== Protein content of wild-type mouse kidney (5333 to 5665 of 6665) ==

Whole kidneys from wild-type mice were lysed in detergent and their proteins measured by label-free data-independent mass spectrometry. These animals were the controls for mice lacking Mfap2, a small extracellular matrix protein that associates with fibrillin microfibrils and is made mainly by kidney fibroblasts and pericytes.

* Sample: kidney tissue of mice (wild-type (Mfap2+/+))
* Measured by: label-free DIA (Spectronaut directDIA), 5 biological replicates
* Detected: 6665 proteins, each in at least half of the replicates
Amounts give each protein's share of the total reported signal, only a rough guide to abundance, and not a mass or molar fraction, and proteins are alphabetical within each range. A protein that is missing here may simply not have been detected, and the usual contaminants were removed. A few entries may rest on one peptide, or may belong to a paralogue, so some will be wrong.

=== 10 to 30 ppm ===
* Ankyrin repeat and MYND domain-containing protein 2 (Ankmy2)
* CD177 antigen (Cd177)
* Mitochondrial tRNA methylthiotransferase CDK5RAP1 (Cdk5rap1)
* Claudin-10 (Cldn10)
* Complexin-2 (Cplx2)
* Cytochrome b-245 chaperone 1 (Cybc1)
* Dematin (Dmtn)
* D-aminoacyl-tRNA deacylase 2 (Dtd2)
* Glycosaminoglycan xylosylkinase (Fam20b)
* G kinase-anchoring protein 1 (Gkap1)
* HEAT repeat-containing protein 3 (Heatr3)
* Antiviral innate immune response effector IFIT1 (Ifit1)
* Epididymis-specific alpha-mannosidase (Man2b2)
* DNA mismatch repair protein Msh6 (Msh6)
* Nuclear valosin-containing protein-like (Nvl)
* Prolyl 3-hydroxylase OGFOD1 (Ogfod1)
* MLV-related proviral Env polyprotein (P10404)
* PAX3- and PAX7-binding protein 1 (Paxbp1)
* Phosphatidylinositol 4,5-bisphosphate 3-kinase catalytic subunit beta isoform (Pik3cb)
* Perilipin-4 (Plin4)
* Prostaglandin F2 receptor negative regulator (Ptgfrn)
* Ribosomal protein S6 kinase beta-2 (Rps6kb2)
* NAD-dependent protein deacetylase sirtuin-1 (Sirt1)
* Solute carrier family 22 member 4 (Slc22a4)
* Sorting nexin-29 (Snx29)
* Transcriptional adapter 1 (Tada1)
* TOM1-like protein 1 (Tom1l1)
* WD repeat-containing protein 43 (Wdr43)
* tRNA (34-2'-O)-methyltransferase regulator WDR6 (Wdr6)
* Protein YIPF4 (Yipf4)

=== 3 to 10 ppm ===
* ATP-binding cassette sub-family C member 3 (Abcc3)
* Protein Abitram (Abitram)
* Lysosomal acid phosphatase (Acp2)
* Uncharacterized aarF domain-containing protein kinase 2 (Adck2)
* Adhesion G protein-coupled receptor L4 (Adgrl4)
* Activity-dependent neuroprotector homeobox protein (Adnp)
* Actin filament-associated protein 1-like 2 (Afap1l2)
* Arf-GAP with GTPase, ANK repeat and PH domain-containing protein 1 (Agap1)
* 1-acyl-sn-glycerol-3-phosphate acyltransferase epsilon (Agpat5)
* Protein ELYS (Ahctf1)
* Ferroptosis suppressor protein 1 (Aifm2)
* Aldehyde dehydrogenase family 3 member B2 (Aldh3b2/Aldh3b3)
* Pancreatic alpha-amylase 2a5 (Amy2a5)
* Protein angel homolog 2 (Angel2)
* Angiopoietin-2 (Angpt2)
* Ankyrin repeat domain-containing protein 33B (Ankrd33b)
* Ankyrin repeat domain-containing protein 46 (Ankrd46)
* AP-1 complex subunit sigma-3 (Ap1s3)
* AP-3 complex subunit sigma-2 (Ap3s2)
* AP-4 complex subunit mu-1 (Ap4m1)
* AP-5 complex subunit beta-1 (Ap5b1)
* Apolipoprotein D (Apod)
* Rho GTPase-activating protein 26 (Arhgap26)
* Rho GTPase-activating protein 27 (Arhgap27)
* Rho GTPase-activating protein 32 (Arhgap32)
* Rho guanine nucleotide exchange factor 17 (Arhgef17)
* ADP-ribosylation factor-like protein 15 (Arl15)
* Arylsulfatase G (Arsg)
* 60 kDa lysophospholipase (Aspg)
* Asporin (Aspn)
* Autophagy-related protein 2 homolog B (Atg2b)
* Renin receptor (Atp6ap2)
* Ataxin-1 (Atxn1)
* B9 domain-containing protein 1 (B9d1)
* Bifunctional apoptosis regulator (Bfar)
* Protein bicaudal C homolog 1 (Bicc1)
* BolA-like protein 3 (Bola3)
* Bromodomain-containing protein 8 (Brd8)
* BRO1 domain-containing protein BROX (Brox)
* ADP-ribosyl cyclase/cyclic ADP-ribose hydrolase 2 (Bst1)
* Complement C1q tumor necrosis factor-related protein 3 (C1qtnf3)
* Calcitonin (Calca)
* Caspase-7 (Casp7)
* E3 ubiquitin-protein ligase CBL-B (Cblb)
* CCN family member 2 (Ccn2)
* CD44 antigen (Cd44)
* CDK5 regulatory subunit-associated protein 2 (Cdk5rap2)
* Chromodomain-helicase-DNA-binding protein 5 (Chd5)
* Choline kinase alpha (Chka)
* Cytosolic iron-sulfur assembly component 3 (Ciao3)
* H(+)/Cl(-) exchange transporter 7 (Clcn7)
* Claudin-3 (Cldn3)
* Claudin-5 (Cldn5)
* Protein canopy homolog 3 (Cnpy3)
* Conserved oligomeric Golgi complex subunit 7 (Cog7)
* Cytochrome c oxidase assembly protein COX18, mitochondrial (Cox18)
* Copine-2 (Cpne2)
* Complement component receptor 1-like protein (Cr1l)
* Histone lysine acetyltransferase CREBBP (Crebbp)
* Cullin-9 (Cul9/Cul7)
* Cytochrome P450 2D10 (Cyp2d10)
* UPF0462 protein C4orf33 homolog (D3Ertd751e)
* Diacylglycerol lipase-beta (Daglb)
* DDB1- and CUL4-associated factor 1 (Dcaf1)
* dCTP pyrophosphatase 1 (Dctpp1)
* DCN1-like protein 1 (Dcun1d1)
* Probable ATP-dependent RNA helicase DDX20 (Ddx20)
* Probable ATP-dependent RNA helicase DDX56 (Ddx56)
* DNA fragmentation factor subunit alpha (Dffa)
* Disco-interacting protein 2 homolog B (Dip2b)
* DnaJ homolog subfamily C member 2 (Dnajc2)
* Diphthine methyl ester synthase (Dph5)
* Dipeptidyl peptidase 8 (Dpp8)
* Erythroid differentiation-related factor 1 (Edrf1)
* Polycomb protein EED (Eed)
* Eukaryotic translation initiation factor 1 (Eif1)
* Eukaryotic translation initiation factor 4E transporter (Eif4enif1)
* GTPase Era, mitochondrial (Eral1)
* General transcription and DNA repair factor IIH helicase/translocase subunit XPB (Ercc3)
* Ergosterol biosynthetic protein 28 homolog (Erg28)
* Epithelial splicing regulatory protein 1 (Esrp1)
* Coagulation factor X (F10)
* Fatty acid-binding protein, liver (Fabp1)
* Protein FAM76B (Fam76b)
* F-box/LRR-repeat protein 20 (Fbxl20)
* Protein fem-1 homolog B (Fem1b)
* Furin (Furin)
* Gigaxonin (Gan)
* Guanylate-binding protein 3 (Gbp3)
* ADP-ribosylation factor-binding protein GGA3 (Gga3)
* Guanine nucleotide-binding protein G(I)/G(S)/G(O) subunit gamma-T2 (Gngt2)
* G protein-coupled receptor kinase 6 (Grk6)
* Growth hormone-regulated TBC protein 1 (Grtp1)
* Glycogen [starch] synthase, liver (Gys2)
* H-2 class II histocompatibility antigen, A beta chain (H2-Ab1)
* Hephaestin (Heph)
* Homocysteine-responsive endoplasmic reticulum-resident ubiquitin-like domain member 1 protein (Herpud1)
* Protein HGH1 homolog (Hgh1)
* Protein HIRA (Hira)
* Homer protein homolog 1 (Homer1)
* BLOC-2 complex member HPS3 (Hps3)
* Gamma-interferon-inducible lysosomal thiol reductase (Ifi30)
* Interferon-induced helicase C domain-containing protein 1 (Ifih1)
* Interferon-related developmental regulator 1 (Ifrd1)
* Intraflagellar transport protein 20 homolog (Ift20)
* Insulin-like growth factor-binding protein 3 (Igfbp3)
* Insulin-like growth factor-binding protein 4 (Igfbp4)
* Immunoglobulin superfamily member 5 (Igsf5)
* Immunoglobulin superfamily member 8 (Igsf8)
* Phosphatidylinositol 3,4,5-trisphosphate 5-phosphatase 2 (Inppl1)
* Integrator complex subunit 6 (Ints6)
* IQ motif and SEC7 domain-containing protein 1 (Iqsec1)
* Iron-responsive element-binding protein 2 (Ireb2)
* Insulin receptor substrate 2 (Irs2)
* Integrin alpha-2 (Itga2)
* Integrin beta-3 (Itgb3)
* Junctional adhesion molecule B (Jam2)
* Protein JTB (Jtb)
* Transcription factor JunD (Jund)
* Kelch repeat and BTB domain-containing protein 11 (Kbtbd11)
* ATP-sensitive inward rectifier potassium channel 1 (Kcnj1)
* Lysine-specific demethylase 3B (Kdm3b)
* Kynureninase (Kynu)
* Laminin subunit alpha-5 (Lama5)
* Laminin subunit beta-2 (Lamb2)
* Galectin-8 (Lgals8)
* DNA ligase 1 (Lig1)
* LIM and senescent cell antigen-like-containing domain protein 2 (Lims2)
* Protein lin-7 homolog A (Lin7a)
* Phosphatidate phosphatase LPIN2 (Lpin2)
* DISP complex protein LRCH3 (Lrch3)
* Latexin (Lxn)
* Lymphocyte antigen 6E (Ly6e)
* MAD2L1-binding protein (Mad2l1bp)
* Mucosa-associated lymphoid tissue lymphoma translocation protein 1 homolog (Malt1)
* Mitogen-activated protein kinase kinase kinase 20 (Map3k20)
* Mitogen-activated protein kinase kinase kinase kinase 4 (Map4k4)
* Methionine--tRNA ligase, mitochondrial (Mars2)
* Nucleotidyltransferase MB21D2 (Mb21d2)
* Muscleblind-like protein 2 (Mbnl2)
* Induced myeloid leukemia cell differentiation protein Mcl-1 homolog (Mcl1)
* DNA replication licensing factor MCM2 (Mcm2)
* Mediator of RNA polymerase II transcription subunit 24 (Med24)
* tRNA (guanine-N(7)-)-methyltransferase (Mettl1)
* Major facilitator superfamily domain-containing protein 6 (Mfsd6)
* MIF4G domain-containing protein (Mif4gd)
* MOB kinase activator 2 (Mob2)
* Mortality factor 4-like protein 1 (Morf4l1)
* MAGUK p55 subfamily member 2 (Mpp2)
* Double-strand break repair protein MRE11 (Mre11)
* Small ribosomal subunit protein bS18m (Mrps18c)
* Myotubularin-related protein 9 (Mtmr9)
* Myeloid differentiation primary response protein MyD88 (Myd88)
* Myosin light chain kinase 3 (Mylk3/Mylk4/Mylk2)
* N-alpha-acetyltransferase 16, NatA auxiliary subunit (Naa16)
* N-acylneuraminate-9-phosphatase (Nanp)
* N-acetyltransferase family 8 member 2 (Nat8f2)
* Nuclear distribution protein nudE homolog 1 (Nde1)
* Nexilin (Nexn)
* Neurofibromin (Nf1)
* Ephexin-1 (Ngef)
* NHS-like protein 3 (Nhsl3)
* Nidogen-2 (Nid2)
* Nipped-B-like protein (Nipbl)
* Neurogenic locus notch homolog protein 2 (Notch2)
* Cancer-related nucleoside-triphosphatase homolog (Ntpcr)
* Ornithine decarboxylase (Odc1)
* Oxysterol-binding protein-related protein 2 (Osbpl2)
* Deubiquitinase OTUD6B (Otud6b)
* Ig lambda-1 chain C region (P01843)
* Membrane progestin receptor gamma (Paqr5)
* Partitioning defective 3 homolog B (Pard3b)
* Protein polybromo-1 (Pbrm1)
* Protein-L-isoaspartate O-methyltransferase domain-containing protein 2 (Pcmtd2)
* ProSAAS (Pcsk1n)
* Programmed cell death protein 2 (Pdcd2)
* Dual specificity calcium/calmodulin-dependent 3',5'-cyclic nucleotide phosphodiesterase 1B (Pde1b)
* cGMP-inhibited 3',5'-cyclic phosphodiesterase 3A (Pde3a)
* Plasmanylethanolamine desaturase 1 (Peds1)
* Peroxisome assembly protein 26 (Pex26)
* 6-phosphofructo-2-kinase/fructose-2,6-bisphosphatase 2 (Pfkfb2)
* N-acetylmuramoyl-L-alanine amidase (Pglyrp2)
* Polyhomeotic-like protein 2 (Phc2)
* Phosphatidylinositol 4-kinase type 2-beta (Pi4k2b)
* GPI ethanolamine phosphate transferase 3, catalytic subunit (Pigo)
* GPI-anchor transamidase component PIGT (Pigt)
* Membrane-associated phosphatidylinositol transfer protein 2 (Pitpnm2)
* Plakophilin-3 (Pkp3)
* Inactive phospholipase C-like protein 2 (Plcl2)
* Pleckstrin homology domain-containing family A member 1 (Plekha1)
* Phospholipid phosphatase 2 (Plpp2)
* Plexin-A1 (Plxna1)
* DNA polymerase beta (Polb)
* DNA polymerase delta catalytic subunit (Pold1)
* Protein O-linked-mannose beta-1,4-N-acetylglucosaminyltransferase 2 (Pomgnt2)
* Ribonuclease P protein subunit p29 (Pop4)
* Periostin (Postn)
* Peptidyl-prolyl cis-trans isomerase-like 4 (Ppil4)
* E3 ubiquitin-protein ligase PPP1R11 (Ppp1r11)
* Serine/threonine-protein phosphatase 2A 65 kDa regulatory subunit A beta isoform (Ppp2r1b)
* cAMP-dependent protein kinase type II-beta regulatory subunit (Prkar2b)
* Pre-mRNA-splicing factor 18 (Prpf18)
* Pre-mRNA-splicing factor 38A (Prpf38a)
* Pre-mRNA-processing factor 39 (Prpf39)
* Protein PRRC2B (Prrc2b)
* Prostate stem cell antigen (Psca)
* Probable peptidyl-tRNA hydrolase (Ptrh1)
* Peroxidasin homolog (Pxdn)
* Bombesin receptor-activated protein C6orf89 homolog (Q99KU6)
* Protein Njmu-R1 (Q9CYI0)
* Ras-related protein Rab-8B (Rab8b)
* Ras-related C3 botulinum toxin substrate 2 (Rac2)
* Rap1 GTPase-activating protein 2 (Rap1gap2)
* RAS guanyl-releasing protein 2 (Rasgrp2)
* Retinoblastoma-binding protein 5 (Rbbp5)
* E3 ubiquitin-protein ligase RBBP6 (Rbbp6)
* RanBP-type and C3HC4-type zinc finger-containing protein 1 (Rbck1)
* RNA-binding protein with multiple splicing 2 (Rbpms2)
* REST corepressor 1 (Rcor1)
* Lithostathine-2 (Reg2)
* GTP-binding protein REM 1 (Rem1)
* Replication factor C subunit 3 (Rfc3)
* Rieske domain-containing protein (Rfesd)
* Refilin-B (Rflnb)
* Inactive rhomboid protein 1 (Rhbdf1)
* Rho-related GTP-binding protein RhoB (Rhob)
* Rhophilin-2 (Rhpn2)
* Rho family-interacting cell polarization regulator 1 (Ripor1)
* E3 ubiquitin ligase Rnf121 (Rnf121)
* E3 ubiquitin-protein ligase RNF31 (Rnf31)
* RNA polymerase II-associated protein 1 (Rpap1)
* Active regulator of SIRT1 (Rps19bp1)
* SAP30-binding protein (Sap30bp)
* Splicing factor, arginine/serine-rich 19 (Scaf1)
* Acyl-CoA desaturase 1 (Scd1)
* Secretoglobin family 2B member 2 (Scgb2b2)
* SEC14-like protein 1 (Sec14l1)
* Semaphorin-3F (Sema3f)
* Septin-5 (Septin5)
* Secretion-regulating guanine nucleotide exchange factor (Sergef)
* Protein Z-dependent protease inhibitor (Serpina10)
* Histone-lysine N-methyltransferase SETDB1 (Setdb1)
* Phosphatidylcholine:ceramide cholinephosphotransferase 2 (Sgms2)
* SH3KBP1-binding protein 1 (Shkbp1)
* Signal-induced proliferation-associated 1-like protein 1 (Sipa1l1)
* Solute carrier family 15 member 2 (Slc15a2)
* Thiamine transporter 1 (Slc19a2)
* Mitoferrin-2 (Slc25a28)
* Solute carrier family 25 member 36 (Slc25a36)
* Nucleotide sugar transporter SLC35B4 (Slc35b4)
* Solute carrier family 35 member E1 (Slc35e1)
* SWI/SNF complex subunit SMARCC1 (Smarcc1)
* Nonsense-mediated mRNA decay factor SMG8 (Smg8)
* Spermine synthase (Sms)
* U2 small nuclear ribonucleoprotein B'' (Snrpb2)
* Sperm-associated antigen 1 (Spag1)
* SPRY domain-containing SOCS box protein 2 (Spsb2)
* SRC kinase signaling inhibitor 1 (Srcin1)
* STAM-binding protein (Stambp)
* Syntaxin-binding protein 4 (Stxbp4)
* Syntaxin-binding protein 5 (Stxbp5)
* SUN domain-containing protein 1 (Sun1)
* Synaptogyrin-3 (Syngr3)
* KICSTOR complex protein SZT2 (Szt2)
* TGF-beta-activated kinase 1 and MAP3K7-binding protein 2 (Tab2)
* TBC1 domain family member 10B (Tbc1d10b)
* TBC1 domain family member 2B (Tbc1d2b)
* Tubulin-specific chaperone C (Tbcc)
* Testis-expressed protein 10 (Tex10)
* Protein Tex24 (Tex24)
* TLC domain-containing protein 1 (Tlcd1)
* Transducin-like enhancer protein 3 (Tle3)
* Transmembrane emp24 domain-containing protein 1 (Tmed1)
* Transmembrane protein 161B (Tmem161b)
* Transmembrane protein 41B (Tmem41b)
* Mechanosensitive cation channel TMEM63B (Tmem63b)
* Trinucleotide repeat-containing gene 6B protein (Tnrc6b)
* Torsin-2A (Tor2a)
* TP53-binding protein 1 (Tp53bp1)
* Trafficking protein particle complex subunit 4 (Trappc4)
* TP53-regulated inhibitor of apoptosis 1 (Triap1)
* E3 ubiquitin-protein ligase TRIM21 (Trim21)
* Tetratricopeptide repeat protein 8 (Ttc8)
* Tubby-related protein 3 (Tulp3)
* Speckle targeted PIP5K1A-regulated poly(A) polymerase (Tut1)
* Golgi apparatus membrane protein TVP23 homolog B (Tvp23b)
* NEDD8-conjugating enzyme UBE2F (Ube2f)
* Ubiquitin-conjugating enzyme E2 H (Ube2h)
* Uroplakin-2 (Upk2)
* Ubiquinol-cytochrome c reductase complex assembly factor 1 (Uqcc1)
* Ubiquinol-cytochrome c reductase complex assembly factor 5 (Uqcc5)
* Vang-like protein 1 (Vangl1)
* Vacuolar protein sorting-associated protein 37B (Vps37b)
* Serine/threonine-protein kinase VRK3 (Vrk3)
* pre-mRNA 3' end processing protein WDR33 (Wdr33)
* WD repeat domain phosphoinositide-interacting protein 3 (Wdr45b)
* Integrator complex assembly factor WDR73 (Wdr73)
* E3 ubiquitin-protein ligase XIAP (Xiap)
* Zinc finger and BTB domain-containing protein 45 (Zbtb45)
* Palmitoyltransferase ZDHHC3 (Zdhhc3)
* AN1-type zinc finger protein 1 (Zfand1)
* Protrudin (Zfyve27)
* Zinc finger protein 593 (Znf593)